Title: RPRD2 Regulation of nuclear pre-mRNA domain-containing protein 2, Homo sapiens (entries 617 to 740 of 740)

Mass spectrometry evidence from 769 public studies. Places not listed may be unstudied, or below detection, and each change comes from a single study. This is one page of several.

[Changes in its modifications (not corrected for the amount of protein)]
* S1099 phosphorylation (Q5VT52): human RPE-1 retinal pigment epithelial cells | DYRK1A(WT)-SFB overexpression vs parental | 1.5× lower (n=4)
* S1099 phosphorylation (Q5VT52): human RPE-1 retinal pigment epithelial cells | kinase-dead DYRK1A(K188R)-SFB vs wild-type DYRK1A-SFB overexpression | 1.5× higher (n=4)
* S1099 phosphorylation (Q5VT52): human skin-derived mast cells cultured from skin | SCF (8 min) vs untreated | 5.7× higher (n=3)
* S1099 phosphorylation (Q5VT52): human skin-derived mast cells cultured from skin | SCF (30 min) vs untreated | 8.5× higher (n=3)
* S1099 phosphorylation (Q5VT52): human skin-derived mast cells cultured from foreskin tissue | SCF (8 min) vs untreated | 8.1× higher (n=3)
* S1099 phosphorylation (Q5VT52): human skin-derived mast cells cultured from foreskin tissue | SCF (30 min) vs untreated | 8.5× higher (n=3)
* S1099 phosphorylation (Q5VT52): human pluripotent stem cells differentiating into cerebral organoids | 4 days vs 0 min of differentiation | 1.3× lower (n=4)
* S1099 phosphorylation (Q5VT52): human pluripotent stem cells differentiating into cerebral organoids | 8 days vs 0 min of differentiation | 1.5× lower (n=4)
* S1099 phosphorylation (Q5VT52): human SU-DHL-4 cells | additional 10% serum (10 min) vs untreated | 2× higher (n=4)
* S1099 phosphorylation (Q5VT52): human SW-480 colorectal adenocarcinoma cells | LB-100 (4 µM, 12 h) vs untreated | 2.7× higher (n=4)
* S1099 phosphorylation (Q5VT52): CMAS knockout THP-1 macrophages stimulated with LPS | lipid-tethered Siglec-9 glycopolypeptide vs vehicle, both with LPS for 5 min | 1.4× higher (n=3)
* S1137 phosphorylation (Q5VT52): human PANC-1 pancreatic carcinoma cells | vvDD-IL2 vaccinia virus infection vs mock | 1.6× lower (n=4)
* S1185 phosphorylation (Q5VT52): human BT-474 cells | 10% serum (10 min) vs untreated | 1.8× lower (n=4)
* S1185 phosphorylation (Q5VT52): human cardiac myocytes (HCM) in culture | 10% serum (10 min) vs untreated | 2.4× lower (n=4)
* S1185 phosphorylation (Q5VT52): human ML-1 cells | 10% serum (10 min) vs untreated | 3.5× lower (n=4)
* S1185 phosphorylation (Q5VT52): human OVCAR5 ovarian cancer cells | cisplatin for 24 h vs untreated, V5-CT45 cells | quantified only in CT45 untreated (n=4)
* S1197 phosphorylation (Q5VT52): human BT-474 cells | 10% serum (10 min) vs untreated | 3.9× higher (n=4)
* S1197 phosphorylation (Q5VT52): human cardiac myocytes (HCM) in culture | 10% serum (10 min) vs untreated | 10× higher (n=4)
* S1197 phosphorylation (Q5VT52): human DLD-1 cells | 10% serum (10 min) vs untreated | 5.3× higher (n=4)
* S1197 phosphorylation (Q5VT52): human ML-1 cells | 10% serum (10 min) vs untreated | 2.9× higher (n=4)
* S1237 phosphorylation (Q5VT52): human retinal pigment epithelial cells | USP7 inhibitor (4 h) vs untreated | 1.9× higher (n=2)
* S1237 phosphorylation (Q5VT52): human retinal pigment epithelial cells | okadaic acid vs untreated | 2.3× higher (n=3)
* S356 phosphorylation (Q5VT52): human OVCAR5 ovarian cancer cells | cisplatin for 24 h vs untreated, V5-CT45 cells | 5.6× higher (n=4)
* S374 phosphorylation (Q5VT52): human foreskin fibroblast HFF-1 cells | monkeypox virus infection (24 h) vs mock | 1.6× lower (n=5)
* S374 phosphorylation (Q5VT52): human Jurkat T cells | activation for 15 min vs unstimulated | 4.8× higher (n=3)
* S374 phosphorylation (Q5VT52): human Jurkat T cells | activation for 6 h vs unstimulated | 5.7× higher (n=3)
* S374 phosphorylation (Q5VT52): human Jurkat T cells | activation for 18 h vs unstimulated | 4.5× higher (n=3)
* S374 phosphorylation (Q5VT52): human MCF7 breast cancer cells | long-term oestrogen deprivation (LTED) vs estradiol-supplemented wild type | 3.7× higher (n=3)
* S374 phosphorylation (Q5VT52): human retinal pigment epithelial cells | okadaic acid vs untreated | 1.3× lower (n=3)
* S374 phosphorylation (Q5VT52): differentiated human SGBS adipocytes at day 12 | 2 µM rosiglitazone vs solvent control | quantified only in rosiglitazone (n=4)
* S374 phosphorylation (Q5VT52): human pluripotent stem cells differentiating into cerebral organoids | 4 days vs 0 min of differentiation | 1.4× higher (n=4)
* S374 phosphorylation (Q5VT52): human pluripotent stem cells differentiating into cerebral organoids | 8 days vs 0 min of differentiation | 1.6× higher (n=4)
* S374 phosphorylation (Q5VT52): human SW-480 colorectal adenocarcinoma cells | LB-100 (4 µM, 12 h) vs untreated | 1.8× lower (n=4)
* S438 phosphorylation (Q5VT52): human NCI-H358 lung cancer cells | MRTX1257 (24 h) vs DMSO | 1.3× higher (n=4)
* S479 phosphorylation (Q5VT52): human 59M ovarian cancer cells | CT45 siRNA vs control siRNA, carboplatin | quantified only in siCtrl carboplatin (n=4)
* S479 phosphorylation (Q5VT52): human BL-2 Burkitt lymphoma cells | 30 min anti-IgM stimulation vs unstimulated, both with DMSO solvent | 1.4× lower (n=2)
* S479 phosphorylation (Q5VT52): human skin-derived mast cells cultured from skin | SCF (8 min) vs untreated | 7.1× lower (n=3)
* S479 phosphorylation (Q5VT52): human skin-derived mast cells cultured from foreskin tissue | SCF (8 min) vs untreated | 7.1× lower (n=3)
* S485 phosphorylation (Q5VT52): human cardiac myocytes (HCM) in culture | 10% serum (10 min) vs untreated | 1.6× higher (n=4)
* S485 phosphorylation (Q5VT52): human HaCaT cells | 10% serum (10 min) vs untreated | 1.6× lower (n=4)
* S485 phosphorylation (Q5VT52): human HCT116 cells | Salmonella infection (30 min) vs uninfected | 1.6× lower (n=3)
* S485 phosphorylation (Q5VT52): human ML-1 cells | 10% serum (10 min) vs untreated | 1.6× lower (n=4)
* S485 phosphorylation (Q5VT52): human skin-derived mast cells cultured from skin | SCF (8 min) vs untreated | 2.1× higher (n=3)
* S485 phosphorylation (Q5VT52): human skin-derived mast cells cultured from skin | SCF (30 min) vs untreated | 3.3× higher (n=3)
* S485 phosphorylation (Q5VT52): human skin-derived mast cells cultured from foreskin tissue | SCF (8 min) vs untreated | 2.1× higher (n=3)
* S485 phosphorylation (Q5VT52): human skin-derived mast cells cultured from foreskin tissue | SCF (30 min) vs untreated | 3.3× higher (n=3)
* S485 phosphorylation (Q5VT52): human SW-480 colorectal adenocarcinoma cells | LB-100 (4 µM, 12 h) vs untreated | 2.3× lower (n=4)
* S581 phosphorylation (Q5VT52): human cardiac myocytes (HCM) in culture | 10% serum (10 min) vs untreated | 54× higher (n=4)
* S581 phosphorylation (Q5VT52): human D425 medulloblastoma cells | bFGF (50 ng/ml, 5 min) vs PBS, both with DMSO pretreatment | 1.9× higher (n=3)
* S581 phosphorylation (Q5VT52): human D425 medulloblastoma cells | bFGF (50 ng/ml, 5 min) vs PBS, both with Prostetin pretreatment | 1.9× higher (n=3)
* S581 phosphorylation (Q5VT52): human ML-1 cells | 10% serum (10 min) vs untreated | 78× higher (n=4)
* S593 phosphorylation (Q5VT52): human NCI-H358 lung cancer cells | MRTX1257 (24 h) vs DMSO | 1.3× higher (n=4)
* S593 phosphorylation (Q5VT52): human retinal pigment epithelial cells | USP7 inhibitor (2 h) vs untreated | 1.4× lower (n=3)
* S593 phosphorylation (Q5VT52): human retinal pigment epithelial cells | USP7 inhibitor (4 h) vs untreated | 1.4× lower (n=2)
* S614 phosphorylation (Q5VT52): human BL-2 Burkitt lymphoma cells | 30 min anti-IgM stimulation vs unstimulated, both with DMSO solvent | 1.6× higher (n=2)
* S614 phosphorylation (Q5VT52): human cardiac myocytes (HCM) in culture | 10% serum (10 min) vs untreated | 2.4× higher (n=4)
* S614 phosphorylation (Q5VT52): human DLD-1 cells | 10% serum (10 min) vs untreated | 2.6× higher (n=4)
* S614 phosphorylation (Q5VT52): human Jurkat T cells | activation for 15 min vs unstimulated | 2.6× higher (n=3)
* S614 phosphorylation (Q5VT52): human MCF-7 breast cancer cells | FGF4 (1 h) vs untreated | 3.4× higher (n=3)
* S614 phosphorylation (Q5VT52): human MIA PaCa-2 cells | 10% serum (10 min) vs untreated | 1.6× higher (n=4)
* S614 phosphorylation (Q5VT52): human PANC-1 pancreatic carcinoma cells | vvDD-IL2 vaccinia virus infection vs mock | 1.5× lower (n=4)
* S614 phosphorylation (Q5VT52): human retinal pigment epithelial cells | USP7 inhibitor (2 h) vs untreated | 1.6× higher (n=3)
* S614 phosphorylation (Q5VT52): human retinal pigment epithelial cells | USP7 inhibitor (4 h) vs untreated | 1.3× higher (n=2)
* S614 phosphorylation (Q5VT52): human retinal pigment epithelial cells | okadaic acid vs untreated | 2.6× higher (n=3)
* S614 phosphorylation (Q5VT52): human RPE1 epithelial cells | DYRK1B-SFB overexpression (doxycycline, 36 h) vs DYRK1B control line | 2× lower (n=2)
* S614 phosphorylation (Q5VT52): human RPE-1 retinal pigment epithelial cells | DYRK1A(WT)-SFB overexpression vs parental | 1.4× lower (n=4)
* S614 phosphorylation (Q5VT52): human RPE-1 retinal pigment epithelial cells | kinase-dead DYRK1A(K188R)-SFB vs wild-type DYRK1A-SFB overexpression | 1.4× higher (n=4)
* S614 phosphorylation (Q5VT52): human skin-derived mast cells cultured from skin | SCF (8 min) vs untreated | 3.8× higher (n=3)
* S614 phosphorylation (Q5VT52): human skin-derived mast cells cultured from skin | SCF (30 min) vs untreated | 3.5× higher (n=3)
* S614 phosphorylation (Q5VT52): human skin-derived mast cells cultured from foreskin tissue | SCF (8 min) vs untreated | 3.8× higher (n=3)
* S614 phosphorylation (Q5VT52): human skin-derived mast cells cultured from foreskin tissue | SCF (30 min) vs untreated | 3.5× higher (n=3)
* S665 phosphorylation (Q5VT52): human BL-2 Burkitt lymphoma cells | 30 min anti-IgM stimulation vs unstimulated, both with DMSO solvent | 1.3× higher (n=2)
* S665 phosphorylation (Q5VT52): human HCT116 cells | Salmonella infection (30 min) vs uninfected | 1.5× higher (n=3)
* S665 phosphorylation (Q5VT52): human OVCAR5 ovarian cancer cells | cisplatin for 24 h vs untreated, V5 control cells | 2.2× lower (n=4)
* S665 phosphorylation (Q5VT52): human OVCAR5 ovarian cancer cells | cisplatin for 24 h vs untreated, V5-CT45 cells | 2.7× lower (n=4)
* S665 phosphorylation (Q5VT52): human RPE-1 retinal pigment epithelial cells | kinase-dead DYRK1A(K188R)-SFB vs wild-type DYRK1A-SFB overexpression | 1.5× lower (n=4)
* S665 phosphorylation (Q5VT52): human skin-derived mast cells cultured from skin | SCF (30 min) vs untreated | 2× higher (n=3)
* S665 phosphorylation (Q5VT52): human skin-derived mast cells cultured from skin | SCF (8 min) vs untreated | quantified only in SCF 8 min (n=3)
* S665 phosphorylation (Q5VT52): human skin-derived mast cells cultured from foreskin tissue | SCF (30 min) vs untreated | 2× higher (n=3)
* S758 phosphorylation (Q5VT52): human HCT116 cells | Salmonella infection (30 min) vs uninfected | 1.6× higher (n=3)
* S758 phosphorylation (Q5VT52): human OVCAR5 ovarian cancer cells | cisplatin for 24 h vs untreated, V5 control cells | 5.3× higher (n=4)
* S769 phosphorylation (Q5VT52): human RPE1 epithelial cells | DYRK1B-SFB overexpression (doxycycline, 36 h) vs DYRK1B control line | 2.7× lower (n=2)
* S798 phosphorylation (Q5VT52): human BL-2 Burkitt lymphoma cells | 30 min anti-IgM stimulation vs unstimulated, both with DMSO solvent | 1.3× lower (n=2)
* S817 phosphorylation (Q5VT52): human HaCaT cells | 10% serum (10 min) vs untreated | 6.6× higher (n=4)
* S817 phosphorylation (Q5VT52): human ML-1 cells | 10% serum (10 min) vs untreated | 2× higher (n=4)
* S909 phosphorylation (Q5VT52): human BL-2 Burkitt lymphoma cells | 30 min anti-IgM stimulation vs unstimulated, both with DMSO solvent | 2.2× lower (n=2)
* S909 phosphorylation (Q5VT52): human cardiac myocytes (HCM) in culture | 10% serum (10 min) vs untreated | 1.5× lower (n=4)
* S909 phosphorylation (Q5VT52): human NCI-H358 lung cancer cells | MRTX1257 (24 h) vs DMSO | 1.7× higher (n=4)
* S909 phosphorylation (Q5VT52): human HCT116 cells | Salmonella infection (30 min) vs uninfected | 2.9× lower (n=3)
* S909 phosphorylation (Q5VT52): human HCT116 cells | Salmonella infection for 2 h vs 30 min | 1.9× higher (n=3)
* S909 phosphorylation (Q5VT52): human MIA PaCa-2 pancreatic cancer cells | MRTX1257 (24 h) vs DMSO | 1.4× higher (n=4)
* S909 phosphorylation (Q5VT52): human pancreatic ductal adenocarcinoma cells | copanlisib plus subasumstat (24 h) vs vehicle control (24 h) | 2.5× higher (n=3)
* S928 phosphorylation (Q5VT52): human HaCaT cells | 10% serum (10 min) vs untreated | 2.1× lower (n=4)
* S928 phosphorylation (Q5VT52): human RPE1 epithelial cells | DYRK1B-SFB overexpression (doxycycline, 36 h) vs DYRK1B control line | 1.4× lower (n=2)
* S928 phosphorylation (Q5VT52): human SW837 colorectal cancer cells | MRTX1257 (24 h) vs DMSO | 1.7× higher (n=4)
* S930 phosphorylation (Q5VT52): human HaCaT cells | 10% serum (10 min) vs untreated | 2.1× lower (n=4)
* S930 phosphorylation (Q5VT52): human MIA PaCa-2 pancreatic cancer cells | MRTX1257 (24 h) vs DMSO | 1.7× higher (n=4)
* S930 phosphorylation (Q5VT52): human SW837 colorectal cancer cells | MRTX1257 (24 h) vs DMSO | 1.5× higher (n=4)
* S930 phosphorylation (Q5VT52): human SW837 colorectal cancer cells | MRTX1257 (72 h) vs DMSO | 1.9× higher (n=4)
* S965 phosphorylation (Q5VT52): human cardiac myocytes (HCM) in culture | 10% serum (10 min) vs untreated | 3.2× higher (n=4)
* S965 phosphorylation (Q5VT52): human HaCaT cells | 10% serum (10 min) vs untreated | 1.6× higher (n=4)
* S965 phosphorylation (Q5VT52): human SW-480 colorectal adenocarcinoma cells | LB-100 (4 µM, 12 h) vs untreated | 4.2× higher (n=4)
* S976 phosphorylation (Q5VT52): human OVCAR5 ovarian cancer cells | cisplatin for 24 h vs untreated, V5-CT45 cells | quantified only in CT45 cisplatin 24h (n=4)
* S976 phosphorylation (Q5VT52): human RPE1 epithelial cells | DYRK1B-SFB overexpression (doxycycline, 36 h) vs DYRK1B control line | 1.7× higher (n=2)
* T358 phosphorylation (Q5VT52): human OVCAR5 ovarian cancer cells | cisplatin for 24 h vs untreated, V5-CT45 cells | quantified only in CT45 cisplatin 24h (n=4)
* T482 phosphorylation (Q5VT52): human A549 cells | HBSS starvation (1 h) vs fed DMEM | 1.7× higher (n=6)
* T482 phosphorylation (Q5VT52): human BL-2 Burkitt lymphoma cells | 30 min anti-IgM stimulation vs unstimulated, both with DMSO solvent | 2.6× lower (n=2)
* T482 phosphorylation (Q5VT52): human HCT116 cells | Salmonella infection (30 min) vs uninfected | 1.5× higher (n=3)
* T482 phosphorylation (Q5VT52): human pluripotent stem cells differentiating into cerebral organoids | 8 days vs 0 min of differentiation | 1.4× higher (n=4)
* T495 phosphorylation (Q5VT52): human BT-474 cells | 10% serum (10 min) vs untreated | 85× lower (n=4)
* T517 phosphorylation (Q5VT52): human BL-2 Burkitt lymphoma cells | 30 min anti-IgM stimulation vs unstimulated, both with DMSO solvent | 2.4× lower (n=2)
* T723 phosphorylation (Q5VT52): human 59M ovarian cancer cells | CT45 siRNA vs control siRNA, carboplatin | 1.9× lower (n=4)
* T723 phosphorylation (Q5VT52): human A549-ACE2 cells | SARS-CoV-2 infection (24 h) vs mock | 1.6× lower (n=3)
* T723 phosphorylation (Q5VT52): human BL-2 Burkitt lymphoma cells | 30 min anti-IgM stimulation vs unstimulated, both with DMSO solvent | 1.6× lower (n=2)
* T723 phosphorylation (Q5VT52): human NCI-H358 lung cancer cells | MRTX1257 (24 h) vs DMSO | 1.3× higher (n=4)
* T723 phosphorylation (Q5VT52): human MCF-7 breast cancer cells | FGF4 (1 h) vs untreated | 1.8× lower (n=3)
* T723 phosphorylation (Q5VT52): human MIA PaCa-2 pancreatic cancer cells | MRTX1257 (24 h) vs DMSO | 1.3× higher (n=4)
* T723 phosphorylation (Q5VT52): human MM.1S multiple myeloma cells | z-VAD-FMK added to carfilzomib vs carfilzomib alone | 2× lower (n=3)
* T723 phosphorylation (Q5VT52): human PANC-1 pancreatic carcinoma cells | vvDD-IL2 vaccinia virus infection vs mock | 1.3× lower (n=4)
* T723 phosphorylation (Q5VT52): human retinal pigment epithelial cells | okadaic acid vs untreated | 1.5× higher (n=3)
* T732 phosphorylation (Q5VT52): differentiated human SGBS adipocytes at day 12 | 2 µM rosiglitazone vs solvent control | 2.4× higher (n=4)
* T763 phosphorylation (Q5VT52): human MIA PaCa-2 cells | 10% serum (10 min) vs untreated | 88× lower (n=4)
* T980 phosphorylation (Q5VT52): human RPE-1 retinal pigment epithelial cells | DYRK1A(WT)-SFB overexpression vs parental | 4.7× higher (n=4)
* T980 phosphorylation (Q5VT52): human RPE-1 retinal pigment epithelial cells | kinase-dead DYRK1A(K188R)-SFB vs wild-type DYRK1A-SFB overexpression | 5.3× lower (n=4)